# Rattus norvegicus Gfpt2, Glutamine--fructose-6-phosphate aminotransferase [isomerizing] 2 [Q4KMC4]

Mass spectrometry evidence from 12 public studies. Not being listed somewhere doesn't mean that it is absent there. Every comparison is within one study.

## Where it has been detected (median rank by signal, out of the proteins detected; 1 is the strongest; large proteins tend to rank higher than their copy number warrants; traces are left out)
  RCS cells  #340 of 3400 (1 study)
  biotube graft  #420 of 1600 (1 study)
  cardiomyocyte-neuron co-culture  #730 of 2500 (1 study)
  primitive heart tube  #2700 of 7100 (1 study)
  heart primordium  #2800 of 7200 (1 study)
  cardiomyocytes  #2400 of 4200 (2 studies, 1800 to 2900)
  atrial cardiomyocytes  #2800 of 4400 (1 study)
  bone marrow mesenchymal stromal cells  #4200 of 7300 (1 study)

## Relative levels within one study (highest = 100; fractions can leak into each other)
  microvascular fragment spheroids 100, angiotumoroids 55, tumor cell spheroids 17

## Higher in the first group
  angiotumoroid (tumor cells plus microvascular fragments) vs tumor cell spheroid — angiotumoroids of primary rat breast tumor cells co-cultured with adipose-derived microvascular fragments in low-attachment culture vs spheroids of primary rat breast tumor cells grown in low-attachment culture — 3.2× (n=4)
  Tbx18 transduction vs GFP transduction — neonatal rat ventricular myocytes in culture — 1.8× (n=5)
  3D spheroid culture vs 2D monolayer culture — primary cells from DMBA-induced mammary tumours of female Wistar rats, expanded in culture — 1.7× (n=5)

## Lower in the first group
  angiotumoroid (tumor cells plus microvascular fragments) vs microvascular fragment spheroid — angiotumoroids of primary rat breast tumor cells co-cultured with adipose-derived microvascular fragments in low-attachment culture vs spheroids of rat adipose-derived microvascular fragments grown in low-attachment culture — 1.8× (n=4)
  dexamethasone vs untreated, both at 24 h — primary liver sinusoidal endothelial cells from male Sprague Dawley rats, cultured on collagen — 1.4× (n=3)
  dexamethasone plus IL-1β vs IL-1β alone, at 24 h — primary liver sinusoidal endothelial cells from male Sprague Dawley rats, cultured on collagen — 1.4× (n=3)

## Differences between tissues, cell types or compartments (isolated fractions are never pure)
  cardiac fibroblasts vs cardiomyocytes — Rattus norvegicus — 1.6× lower (n=3)